== Proteins co-purifying with His-tagged Hsp90 (Hsc82) from baker's yeast versus an untagged strain [1-149 of 298] ==

Hsp90 is an essential ATP-dependent chaperone that helps a wide range of client proteins fold and mature, working with Hsp70 and a set of co-chaperones. Yeast expressing His-tagged wild-type Hsc82, the constitutive Hsp90 isoform, were UV-irradiated and lysed, and the tagged chaperone was captured on cobalt resin. The same purification from an untagged W303 strain shows which proteins bind the resin without the bait.

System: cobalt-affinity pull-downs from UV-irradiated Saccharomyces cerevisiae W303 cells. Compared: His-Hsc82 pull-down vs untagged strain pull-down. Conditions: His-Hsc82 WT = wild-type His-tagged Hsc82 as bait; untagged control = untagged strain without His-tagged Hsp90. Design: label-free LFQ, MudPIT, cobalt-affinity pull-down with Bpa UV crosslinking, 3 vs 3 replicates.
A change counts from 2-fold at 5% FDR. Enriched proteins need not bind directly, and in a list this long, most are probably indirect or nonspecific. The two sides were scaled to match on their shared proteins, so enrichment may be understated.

Of 1221 proteins tested, 298 were enriched.

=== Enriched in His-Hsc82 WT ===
ATP-dependent molecular chaperone HSC82 (HSC82) [P15108]: 100x, 3/3 agree; Cytochrome b-c1 complex subunit 2, mitochondrial (QCR2) [P07257]: 28x, 3/3 agree; Pre-rRNA-processing protein RIX1 (RIX1) [P38883]: 26x, 3/3 agree; Replication factor C subunit 1 (RFC1) [P38630]: 21x, 3/3 agree; Sphingosine-1-phosphate lyase (DPL1) [Q05567]: 19x, 3/3 agree; Sorting nexin-41 (SNX41) [Q04053]: 16x, 3/3 agree; Ubiquitin-binding protein CUE5 (CUE5) [Q08412]: 11x, 3/3 agree; Replication factor C subunit 3 (RFC3) [P38629]: 9.6x, 3/3 agree; Ubiquinone biosynthesis protein COQ9, mitochondrial (COQ9) [Q05779]: 9.5x, 3/3 agree; RNA polymerase-associated protein CTR9 (CTR9) [P89105]: 9.3x, 3/3 agree; Saccharopepsin (PEP4) [P07267]: 7.8x, 3/3 agree; 5-demethoxyubiquinone hydroxylase, mitochondrial (CAT5) [P41735]: 7.4x, 3/3 agree; Squalene epoxidase ERG1 (ERG1) [P32476]: 7.3x, 3/3 agree; Replication factor C subunit 2 (RFC2) [P40348]: 7.2x, 3/3 agree; Nitrogen permease reactivator protein (NPR1) [P22211]: 7.1x, 3/3 agree; Rotenone-insensitive NADH-ubiquinone oxidoreductase, mitochondrial (NDI1) [P32340]: 7.1x, 3/3 agree; Vacuolar transporter chaperone complex subunit 4 (VTC4) [P47075]: 6.9x, 3/3 agree; Cerevisin (PRB1) [P09232]: 6.6x, 3/3 agree; Heat shock protein SSA1 (SSA1) [P10591]: 6.5x, 3/3 agree; Heat shock protein 78, mitochondrial (HSP78) [P33416]: 6x, 3/3 agree; 26S proteasome regulatory subunit RPN8 (RPN8) [Q08723]: 5.9x, 3/3 agree; Heat shock protein SSA4 (SSA4) [P22202]: 5.6x, 3/3 agree; Heat shock protein SSA2 (SSA2) [P10592]: 5.5x, 3/3 agree; ER-retained PMA1-suppressing protein 1 (EPS1) [P40557]: 5.4x, 3/3 agree.
Protein SIS1 (SIS1) [P25294]: 5.2x, 3/3 agree; Sterol esterase TGL1 (TGL1) [P34163]: 5.1x, 3/3 agree; Mitochondrial import receptor subunit TOM40 (TOM40) [P23644]: 5.1x, 3/3 agree; Tricalbin-2 (TCB2) [P48231]: 5x, 3/3 agree; ATP-dependent bile acid permease (YBT1) [P32386]: 5x, 3/3 agree; Peroxiredoxin TSA1 (TSA1) [P34760]: 4.9x, 3/3 agree; Uncharacterized protein YMR209C (YMR209C) [Q03648]: 4.8x, 3/3 agree; SRP-independent targeting protein 3 (PHO88) [P38264]: 4.8x, 3/3 agree; Ribosome-associated molecular chaperone SSB2 (SSB2) [P40150]: 4.7x, 3/3 agree; UPF0674 endoplasmic reticulum membrane protein YNR021W (YNR021W) [P53723]: 4.6x, 3/3 agree; T-complex protein 1 subunit zeta (CCT6) [P39079]: 4.6x, 3/3 agree; Vacuolar protein 8 (VAC8) [P39968]: 4.5x, 3/3 agree; Mitochondrial inner membrane i-AAA protease supercomplex subunit YME1 (YME1) [P32795]: 4.4x, 3/3 agree; Squalene synthase ERG9 (ERG9) [P29704]: 4.3x, 3/3 agree; Protein SSO1 (SSO1) [P32867]: 4.3x, 3/3 agree; Pre-rRNA-processing protein IPI1 (IPI1) [P38803]: 4.2x, 3/3 agree; Cytoplasmic export protein 1 (CEX1) [Q12453]: 3.9x, 3/3 agree; Transposon Ty2-DR2 Gag-Pol polyprotein (TY2B-DR2) [Q03494]: 3.9x, 3/3 agree; Phosphatidylinositol-3-phosphatase SAC1 (SAC1) [P32368]: 3.9x, 3/3 agree; NADH-cytochrome b5 reductase 1 (CBR1) [P38626]: 3.8x, 3/3 agree; Altered inheritance of mitochondria protein 39, mitochondrial (AIM39) [Q08223]: 3.8x, 3/3 agree; Sulfate adenylyltransferase (MET3) [P08536]: 3.8x, 3/3 agree; Cargo-transport protein YPP1 (YPP1) [P46951]: 3.7x, 3/3 agree; Suppressor of yeast profilin deletion (SYP1) [P25623]: 3.7x, 3/3 agree.
Replication factor C subunit 5 (RFC5) [P38251]: 3.7x, 3/3 agree; Mitochondrial inner membrane i-AAA protease supercomplex subunit MGR1 (MGR1) [P25573]: 3.7x, 3/3 agree; Protein transport protein SEC61 (SEC61) [P32915]: 3.6x, 3/3 agree; Lipid droplet-associated triacylglycerol lipase (YPR147C) [Q06522]: 3.6x, 3/3 agree; Cell division control protein 53 (CDC53) [Q12018]: 3.6x, 3/3 agree; Casein kinase I homolog 3 (YCK3) [P39962]: 3.5x, 3/3 agree; C-22 sterol desaturase ERG5 (ERG5) [P54781]: 3.5x, 3/3 agree; Inorganic phosphate transporter PHO86 (PHO86) [P46956]: 3.5x, 3/3 agree; Glycogen [starch] synthase isoform 2 (GSY2) [P27472]: 3.4x, 3/3 agree; Oxidant-induced cell-cycle arrest protein 5 (OCA5) [P38738]: 3.4x, 3/3 agree; Nicotinamidase (PNC1) [P53184]: 3.3x, 3/3 agree; Histone H2B.2 (HTB2/HTB1) [P02294]: 3.3x, 3/3 agree; Sterol O-acyltransferase 2 (ARE2) [P53629]: 3.3x, 3/3 agree; Inositol hexakisphosphate and diphosphoinositol-pentakisphosphate kinase (VIP1) [Q06685]: 3.1x, 3/3 agree; Probable mannosyltransferase KTR3 (KTR3) [P38130]: 3.1x, 3/3 agree; Polyamine N-acetyltransferase 1 (PAA1) [Q12447]: 3.1x, 3/3 agree; Nucleoporin POM152 (POM152) [P39685]: 3.1x, 3/3 agree; DNA polymerase alpha-binding protein (CTF4) [Q01454]: 3.1x, 3/3 agree; Ribose-phosphate pyrophosphokinase 3 (PRS3) [P38689]: 3.1x, 3/3 agree; Protein SEY1 (SEY1) [Q99287]: 3.1x, 3/3 agree; Nucleolar protein 9 (NOP9) [P47077]: 3x, 3/3 agree; Nucleolar complex protein 2 (NOC2) [P39744]: 3x, 3/3 agree; Arginase (CAR1) [P00812]: 3x, 3/3 agree; Transposon Ty2-C Gag polyprotein (TY2A-C) [P25383]: 3x, 3/3 agree.
Putative glycosyltransferase HOC1 (HOC1) [P47124]: 3x, 3/3 agree; Transposon Ty1-MR1 Gag-Pol polyprotein (TY1B-MR1) [Q04214]: 3x, 3/3 agree.

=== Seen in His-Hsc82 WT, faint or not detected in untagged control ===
Putative uncharacterized protein YCL042W (YCL042W) [P25572]: 3/3 replicates; Dual specificity protein phosphatase PPS1 (PPS1) [P38148]: 3/3 replicates; Pre-rRNA-processing protein IPI3 (IPI3) [P53877]: 3/3 replicates; Inorganic phosphate transporter PHO84 (PHO84) [P25297]: 3/3 replicates; Heat shock protein STI1 (STI1) [P15705]: 3/3 replicates; Peptidyl-prolyl cis-trans isomerase CPR6 (CPR6) [P53691]: 3/3 replicates; Sorting nexin-4 (SNX4) [P47057]: 3/3 replicates; Heat shock protein SSA3 (SSA3) [P09435]: 3/3 replicates; Endonuclease NBR9 (NBR9) [Q08954]: 3/3 replicates; Cytochrome b-c1 complex subunit 1, mitochondrial (COR1) [P07256]: 3/3 replicates; Ubiquitin carboxyl-terminal hydrolase 1 (UBP1) [P25037]: 3/3 replicates; ATP synthase subunit d, mitochondrial (ATP7) [P30902]: 3/3 replicates; Endoplasmic reticulum transmembrane protein 3 (YET3) [Q07451]: 3/3 replicates.
Cytochrome b-c1 complex subunit 7, mitochondrial (QCR7) [P00128]: 3/3 replicates; GID complex subunit 7 (GID7) [P25569]: 3/3 replicates; Protein transport protein SSS1 (SSS1) [P35179]: 3/3 replicates; Cytochrome c oxidase subunit 4, mitochondrial (COX4) [P04037]: 3/3 replicates; Uncharacterized protein YPR063C (YPR063C) [Q12160]: 3/3 replicates; Nucleus-vacuole junction protein 2 (NVJ2) [Q06833]: 3/3 replicates; Imidazoleglycerol-phosphate dehydratase (HIS3) [P06633]: 3/3 replicates; Signal recognition particle receptor subunit alpha homolog (SRP101) [P32916]: 3/3 replicates; Low-affinity phosphate transporter PHO90 (PHO90) [P39535]: 3/3 replicates; 1,3-beta-glucanosyltransferase GAS1 (GAS1) [P22146]: 3/3 replicates; Protein phosphatase type 2A regulatory subunit RTS3 (RTS3) [P53289]: 3/3 replicates; Tubulin-specific chaperone A (RBL2) [P48606]: 3/3 replicates; Monoglyceride lipase (YJU3) [P28321]: 3/3 replicates.
Autophagy-related protein 9 (ATG9) [Q12142]: 3/3 replicates; Serine/threonine-protein phosphatase T (PPT1) [P53043]: 3/3 replicates; D-lactate dehydrogenase [cytochrome] 1, mitochondrial (DLD1) [P32891]: 3/3 replicates; RHO GTPase-activating protein RGD1 (RGD1) [P38339]: 3/3 replicates; Fatty aldehyde dehydrogenase HFD1 (HFD1) [Q04458]: 3/3 replicates; Inositol phosphosphingolipids phospholipase C (ISC1) [P40015]: 3/3 replicates; ATP-dependent clpX-like chaperone, mitochondrial (MCX1) [P38323]: 3/3 replicates; Rho-GTPase-activating protein BAG7 (BAG7) [Q12128]: 3/3 replicates; Mitochondrial import inner membrane translocase subunit TIM21 (TIM21) [P53220]: 3/3 replicates; Heme A synthase COX15 (COX15) [P40086]: 3/3 replicates; Sphingoid long chain base kinase 4 (LCB4) [Q12246]: 3/3 replicates; Meiotic sister-chromatid recombination protein 6, mitochondrial (MSC6) [Q08818]: 3/3 replicates; Ceramide synthase subunit LIP1 (LIP1) [Q03579]: 3/3 replicates.
Alpha-1,2 mannosyltransferase KTR1 (KTR1) [P27810]: 3/3 replicates; Phosphatidyl-N-methylethanolamine N-methyltransferase (OPI3) [P05375]: 3/3 replicates; Vacuolar transporter chaperone 3 complex subunit 3 (VTC3) [Q02725]: 3/3 replicates; Vacuolar segregation protein 7 (VAC7) [P53950]: 3/3 replicates; Glucose-6-phosphate 1-epimerase (YMR099C) [Q03161]: 3/3 replicates; Protein MAK11 (MAK11) [P20484]: 3/3 replicates; ER membrane protein complex subunit 1 (EMC1) [P25574]: 3/3 replicates; Protein ERP1 (ERP1) [Q05359]: 3/3 replicates; CDC5 pindle pole body anchor protein 1 (CSA1) [Q06616]: 3/3 replicates; Ribonucleoside-diphosphate reductase large chain 1 (RNR1) [P21524]: 3/3 replicates; Zinc finger protein GIS2 (GIS2) [P53849]: 3/3 replicates; Autophagy-related protein 33 (ATG33) [Q06485]: 3/3 replicates; Cytochrome b-c1 complex subunit 10, mitochondrial (QCR10) [P37299]: 3/3 replicates.
Ubiquitin carboxyl-terminal hydrolase 9 (UBP9) [P39967]: 3/3 replicates; Uncharacterized protein RSN1 (RSN1) [Q03516]: 3/3 replicates; [Pyruvate dehydrogenase (acetyl-transferring)] kinase 1, mitochondrial (PKP1) [P40530]: 3/3 replicates; Ribonucleoside-diphosphate reductase large chain 2 (RNR3) [P21672]: 3/3 replicates; Sodium/potassium exporting P-type ATPase 2 (ENA2) [Q01896]: 3/3 replicates; Nuclear polyadenylated RNA-binding protein 3 (NAB3) [P38996]: 3/3 replicates; Protein NRD1 (NRD1) [P53617]: 3/3 replicates; GPI transamidase component GPI17 (GPI17) [Q04080]: 3/3 replicates; Protein BUR2 (BUR2) [Q05949]: 3/3 replicates; Mitochondrial import receptor subunit TOM70 (TOM70) [P07213]: 3/3 replicates; ATP-dependent permease MDL2, mitochondrial (MDL2) [P33311]: 3/3 replicates; FAD-linked sulfhydryl oxidase ERV2 (ERV2) [Q12284]: 3/3 replicates; Mitochondrial import receptor subunit TOM5 (TOM5) [P80967]: 3/3 replicates.
ER-derived vesicles protein ERV41 (ERV41) [Q04651]: 3/3 replicates; Ceramide synthase LAC1 (LAC1) [P28496]: 3/3 replicates; Ypt/Rab-type GTPase YPT7 (YPT7) [P32939]: 3/3 replicates; Alpha-1,2-mannosyltransferase MNN2 (MNN2) [P38069]: 3/3 replicates; Transposon Ty2-LR1 Gag-Pol polyprotein (TY2B-LR1) [P0C2J3]: 3/3 replicates; BTB/POZ domain-containing protein YLR108C (YLR108C) [Q12259]: 3/3 replicates; ATPase expression protein 1, mitochondrial (AEP1) [P32493]: 3/3 replicates; Transmembrane 9 superfamily member 1 (EMP70) [P32802]: 3/3 replicates; Glycerol-3-phosphate O-acyltransferase 2 (GPT2) [P36148]: 3/3 replicates; Cytochrome c oxidase subunit 12, mitochondrial (COX12) [Q01519]: 3/3 replicates.

Besides the bait, the enriched proteins include the Hsp90 co-chaperones STI1 and CPR6, the Hsp70s SSA1 to SSA4, the Hsp40 SIS1 and the disaggregase HSP78. The replication factor C subunits RFC1, RFC2, RFC3 and RFC5 are also enriched. Many mitochondrial and membrane proteins are enriched too, and some of these may be nonspecific binders rather than direct partners.